== Isovaleryl-CoA dehydrogenase, mitochondrial (liuA) in Pseudomonas aeruginosa ==

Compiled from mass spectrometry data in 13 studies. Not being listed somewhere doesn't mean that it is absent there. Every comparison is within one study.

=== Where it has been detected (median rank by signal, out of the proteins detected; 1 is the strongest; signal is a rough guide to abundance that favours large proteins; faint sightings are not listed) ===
  cultured cells  rank 330 of 2800 (11 studies, middle half 220 to 440)
  cultured cells (Pseudomonas aeruginosa with Pseudomonas phage phiKZ)  rank 730 of 3000 (2 studies, 660 to 790)
  cultured cells (Pseudomonas aeruginosa with Pseudomonas phage WCHPA-P1)  rank 1200 of 3400 (1 study)
  intracellular in epithelial cells (Pseudomonas aeruginosa with Homo sapiens)  rank 2300 of 4200 (1 study)

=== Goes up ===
  Pseudomonas aeruginosa clinical isolate LESB58 grown in cation-adjusted Mueller-Hinton broth; hydrogen peroxide (2 h) vs untreated 2 h control: 1.6-fold (n=4)

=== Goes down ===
  Pseudomonas aeruginosa clinical isolate LESB58 grown in cation-adjusted Mueller-Hinton broth; carbenicillin (4 h) vs untreated 4 h control: 2-fold (n=4)
  Pseudomonas aeruginosa cultured in LB medium to early stationary phase; oxaborole-resistant mutant 5 vs wild type: 2-fold (n=4)
  Pseudomonas aeruginosa cultured in LB medium to early stationary phase; oxaborole-resistant mutant 7 vs wild type: 2-fold (n=4)
  Pseudomonas aeruginosa cultured in LB medium to early stationary phase; oxaborole-resistant mutant 11 vs wild type: 1.9-fold (n=4)